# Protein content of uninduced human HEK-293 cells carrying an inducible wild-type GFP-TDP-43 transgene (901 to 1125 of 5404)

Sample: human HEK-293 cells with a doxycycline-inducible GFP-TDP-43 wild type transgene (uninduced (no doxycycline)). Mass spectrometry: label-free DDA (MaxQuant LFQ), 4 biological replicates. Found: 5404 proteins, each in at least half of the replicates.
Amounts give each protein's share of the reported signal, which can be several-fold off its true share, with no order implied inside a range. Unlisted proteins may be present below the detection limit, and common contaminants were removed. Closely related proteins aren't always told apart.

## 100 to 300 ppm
ACAD9 (Complex I assembly factor ACAD9, mitochondrial); ACADM (Medium-chain specific acyl-CoA dehydrogenase, mitochondrial); ADH5 (Alcohol dehydrogenase class-3); AFDN (Afadin); AFG3L2 (Mitochondrial inner membrane m-AAA protease component AFG3L2); AGK (Acylglycerol kinase, mitochondrial); AIP (AH receptor-interacting protein); AK1 (Adenylate kinase isoenzyme 1); ALDH1B1 (Aldehyde dehydrogenase X, mitochondrial); ALDH9A1 (4-trimethylaminobutyraldehyde dehydrogenase); AP2B1 (AP-2 complex subunit beta); AP3D1 (AP-3 complex subunit delta-1); APMAP (Adipocyte plasma membrane-associated protein).
APRT (Adenine phosphoribosyltransferase); ATP2B1 (Plasma membrane calcium-transporting ATPase 1); ATP5F1C (ATP synthase F(1) complex subunit gamma, mitochondrial); ATP5F1D (ATP synthase F(1) complex subunit delta, mitochondrial); ATP5ME (ATP synthase F(0) complex subunit e, mitochondrial); ATP6V1A (V-type proton ATPase catalytic subunit A); ATXN10 (Ataxin-10); B2M (Beta-2-microglobulin); BLMH (Bleomycin hydrolase); BLTP3A (Bridge-like lipid transfer protein family member 3A); BMS1 (Ribosome biogenesis protein BMS1 homolog); BOP1 (Ribosome biogenesis protein BOP1); BYSL (Bystin).
CAPZA2 (F-actin-capping protein subunit alpha-2); CD2AP (CD2-associated protein); CHMP4B (Charged multivesicular body protein 4b); CIAPIN1 (Anamorsin); CIRBP (Cold-inducible RNA-binding protein); CLPX (ATP-dependent clpX-like chaperone, mitochondrial); CLTA (Clathrin light chain A); CMPK1 (UMP-CMP kinase); CNP (2',3'-cyclic-nucleotide 3'-phosphodiesterase); COLGALT1 (Procollagen galactosyltransferase 1); COMT (Catechol O-methyltransferase); COPG1 (Coatomer subunit gamma-1); COPS2 (COP9 signalosome complex subunit 2).
CPSF6 (Cleavage and polyadenylation specificity factor subunit 6); CRKL (Crk-like protein); CSK (Tyrosine-protein kinase CSK); CSTF2T (Cleavage stimulation factor subunit 2 tau variant); CTSD (Cathepsin D); CUL4B (Cullin-4B); DARS2 (Aspartate--tRNA ligase, mitochondrial); DAZAP1 (DAZ-associated protein 1); DBI (Acyl-CoA-binding protein); DCTPP1 (dCTP pyrophosphatase 1); DDX47 (Probable ATP-dependent RNA helicase DDX47); DDX56 (Probable ATP-dependent RNA helicase DDX56); DENR (Density-regulated protein).
DHFR (Dihydrofolate reductase); DIS3 (Exosome complex exonuclease RRP44); DLST (Dihydrolipoyllysine-residue succinyltransferase component of 2-oxoglutarate dehydrogenase complex, mitochondrial); DNAJB1 (DnaJ homolog subfamily B member 1); DNAJB11 (DnaJ homolog subfamily B member 11); DNAJC9 (DnaJ homolog subfamily C member 9); DNM2 (Dynamin-2); DNTTIP2 (Deoxynucleotidyltransferase terminal-interacting protein 2); DSG2 (Desmoglein-2); DYNC1I2 (Cytoplasmic dynein 1 intermediate chain 2); DYNC1LI1 (Cytoplasmic dynein 1 light intermediate chain 1); EBNA1BP2 (Probable rRNA-processing protein EBP2); EIF2A (Eukaryotic translation initiation factor 2A).
EIF4E (Eukaryotic translation initiation factor 4E); ELP1 (Elongator complex protein 1); EMSY (BRCA2-interacting transcriptional repressor EMSY); ENSA (Alpha-endosulfine); EPB41 (Protein 4.1); EPS15L1 (Epidermal growth factor receptor substrate 15-like 1); FAM50A (Protein FAM50A); FKBP10 (Peptidyl-prolyl cis-trans isomerase FKBP10); FLOT2 (Flotillin-2); G6PD (Glucose-6-phosphate 1-dehydrogenase); GEMIN5 (Gem-associated protein 5); GGCT (Gamma-glutamylcyclotransferase); GLA (Alpha-galactosidase A).
GLS (Glutaminase kidney isoform, mitochondrial); GNG12 (Guanine nucleotide-binding protein G(I)/G(S)/G(O) subunit gamma-12); GRB2 (Growth factor receptor-bound protein 2); HADH (Hydroxyacyl-coenzyme A dehydrogenase, mitochondrial); HEATR1 (HEAT repeat-containing protein 1); HELLS (Lymphoid-specific helicase); HMGB3 (High mobility group protein B3); HMGN1 (Non-histone chromosomal protein HMG-14); HP1BP3 (Heterochromatin protein 1-binding protein 3); IDH1 (Isocitrate dehydrogenase [NADP] cytoplasmic); IDI1 (Isopentenyl-diphosphate Delta-isomerase 1); IMPDH1 (Inosine-5'-monophosphate dehydrogenase 1); IPO7 (Importin-7).
ITGB1 (Integrin beta-1); JPT1 (Jupiter microtubule associated homolog 1); JPT2 (Jupiter microtubule associated homolog 2); JUP (Junction plakoglobin); KPNA3 (Importin subunit alpha-4); KRR1 (KRR1 small subunit processome component homolog); LAMB1 (Laminin subunit beta-1); LMAN1 (Protein ERGIC-53); LRPAP1 (Alpha-2-macroglobulin receptor-associated protein); LRRC40 (Leucine-rich repeat-containing protein 40); LRRFIP1 (Leucine-rich repeat flightless-interacting protein 1); LUC7L3 (Luc7-like protein 3); MCMBP (Mini-chromosome maintenance complex-binding protein).
METAP2 (Methionine aminopeptidase 2); MRPL37 (Large ribosomal subunit protein mL37); MRPS27 (Small ribosomal subunit protein mS27); MTA1 (Metastasis-associated protein MTA1); MTA2 (Metastasis-associated protein MTA2); MTHFD1L (Monofunctional C1-tetrahydrofolate synthase, mitochondrial); MYCBP (c-Myc-binding protein); MYG1 (MYG1 exonuclease); MYO6 (Unconventional myosin-VI); NANS (N-acetylneuraminate-9-phosphate synthase); NAP1L4 (Nucleosome assembly protein 1-like 4); NCAPH (Condensin complex subunit 2); NDRG1 (Protein NDRG1).
NDUFA8 (NADH dehydrogenase [ubiquinone] 1 alpha subcomplex subunit 8); NENF (Neudesin); NHERF1 (Na(+)/H(+) exchange regulatory cofactor NHE-RF1); NPLOC4 (Nuclear protein localization protein 4 homolog); NPM3 (Nucleoplasmin-3); NUFIP2 (FMR1-interacting protein NUFIP2); NUP133 (Nuclear pore complex protein Nup133); NUP50 (Nuclear pore complex protein Nup50); OTUB1 (Ubiquitin thioesterase OTUB1); OXCT1 (Succinyl-CoA:3-ketoacid coenzyme A transferase 1, mitochondrial); P4HA1 (Prolyl 4-hydroxylase subunit alpha-1); PABPN1 (Polyadenylate-binding protein 2); PACSIN2 (Protein kinase C and casein kinase substrate in neurons protein 2).
PAF1 (RNA polymerase II-associated factor 1 homolog); PAFAH1B2 (Platelet-activating factor acetylhydrolase IB subunit alpha2); PCM1 (Pericentriolar material 1 protein); PDAP1 (28 kDa heat- and acid-stable phosphoprotein); PDCD4 (Programmed cell death protein 4); PDE12 (2',5'-phosphodiesterase 12); PDK3 ([Pyruvate dehydrogenase (acetyl-transferring)] kinase isozyme 3, mitochondrial); PDLIM5 (PDZ and LIM domain protein 5); PEPD (Xaa-Pro dipeptidase); PES1 (Pescadillo homolog); PGM3 (Phosphoacetylglucosamine mutase); PIN1 (Peptidyl-prolyl cis-trans isomerase NIMA-interacting 1); PITPNB (Phosphatidylinositol transfer protein beta isoform).
PLRG1 (Pleiotropic regulator 1); PMPCA (Mitochondrial-processing peptidase subunit alpha); PMPCB (Mitochondrial-processing peptidase subunit beta); POLDIP2 (Polymerase delta-interacting protein 2); POLR2A (DNA-directed RNA polymerase II subunit RPB1); POLR2B (DNA-directed RNA polymerase II subunit RPB2); PPID (Peptidyl-prolyl cis-trans isomerase D); PPIL1 (Peptidyl-prolyl cis-trans isomerase-like 1); PPP1R9A (Neurabin-1); PPP5C (Serine/threonine-protein phosphatase 5); PRPF3 (U4/U6 small nuclear ribonucleoprotein Prp3); PRPF4 (U4/U6 small nuclear ribonucleoprotein Prp4); PRPSAP2 (Phosphoribosyl pyrophosphate synthase-associated protein 2).
PSMA2 (Proteasome subunit alpha type-2); PSMB4 (Proteasome subunit beta type-4); PSMD12 (26S proteasome non-ATPase regulatory subunit 12); RAB10 (Ras-related protein Rab-10); RAC1/RAC2 (Ras-related C3 botulinum toxin substrate 1); RAD23B (UV excision repair protein RAD23 homolog B); RAI14 (Ankycorbin); RAP1B/RAP1BL (Ras-related protein Rap-1b); RBM10 (RNA-binding protein 10); RBM12 (RNA-binding protein 12); RBM26 (RNA-binding protein 26); RBM3 (RNA-binding protein 3); RFC4 (Replication factor C subunit 4).
RHOA (Transforming protein RhoA); RNPEP (Aminopeptidase B); RPA1 (Replication protein A 70 kDa DNA-binding subunit); RPAP3 (RNA polymerase II-associated protein 3); RPL30 (Large ribosomal subunit protein eL30); RPL32 (Large ribosomal subunit protein eL32); RPL35 (Large ribosomal subunit protein uL29); RPN2 (Dolichyl-diphosphooligosaccharide--protein glycosyltransferase subunit 2); RPS26 (Small ribosomal subunit protein eS26); RRP1 (Ribosomal RNA processing protein 1 homolog A); SAP18 (Histone deacetylase complex subunit SAP18); SARS2 (Serine--tRNA ligase, mitochondrial); SDF4 (45 kDa calcium-binding protein).
SEC23IP (SEC23-interacting protein); SEC24C (Protein transport protein Sec24C); SEPTIN7 (Septin-7); SKIC8 (Superkiller complex protein 8); SLC25A1 (Tricarboxylate transport protein, mitochondrial); SLC25A13 (Electrogenic aspartate/glutamate antiporter SLC25A13, mitochondrial); SMARCA4 (SWI/SNF-related matrix-associated actin-dependent regulator of chromatin subfamily A member 4); SMARCC1 (SWI/SNF complex subunit SMARCC1); SMCHD1 (Structural maintenance of chromosomes flexible hinge domain-containing protein 1); SMU1 (WD40 repeat-containing protein SMU1); SNRPC (U1 small nuclear ribonucleoprotein C); SNX6 (Sorting nexin-6); SOD2 (Superoxide dismutase [Mn], mitochondrial).
SPART (Spartin); SRI (Sorcin); SRP9 (Signal recognition particle 9 kDa protein); SRPK1 (SRSF protein kinase 1); SRPRA (Signal recognition particle receptor subunit alpha); SSR1 (Translocon-associated protein subunit alpha); SULT1A1/SULT1A2 (Sulfotransferase 1A1); SUMO1 (Small ubiquitin-related modifier 1); TCEA1 (Transcription elongation factor A protein 1); TIAL1 (Nucleolysin TIAR); TIMM44 (Mitochondrial import inner membrane translocase subunit TIM44); TOMM22 (Mitochondrial import receptor subunit TOM22 homolog); TOMM34 (Mitochondrial import receptor subunit TOM34).
TP53BP1 (TP53-binding protein 1); TRA2B (Transformer-2 protein homolog beta); TRMT10C (tRNA methyltransferase 10 homolog C); TSFM (Elongation factor Ts, mitochondrial); TXNL1 (Thioredoxin-like protein 1); TXNRD1 (Thioredoxin reductase 1, cytoplasmic); UBA6 (Ubiquitin-like modifier-activating enzyme 6); UBE2D3 (Ubiquitin-conjugating enzyme E2 D3); UBE2O ((E3-independent) E2 ubiquitin-conjugating enzyme); UCHL5 (Ubiquitin carboxyl-terminal hydrolase isozyme L5); UHRF1 (E3 ubiquitin-protein ligase UHRF1); UNC45A (Protein unc-45 homolog A); USP39 (Ubiquitin carboxyl-terminal hydrolase 39).
USP7 (Ubiquitin carboxyl-terminal hydrolase 7); USP9X (Ubiquitin carboxyl-terminal hydrolase 9X); UTP14A (U3 small nucleolar RNA-associated protein 14 homolog A); YME1L1 (ATP-dependent zinc metalloprotease YME1L1).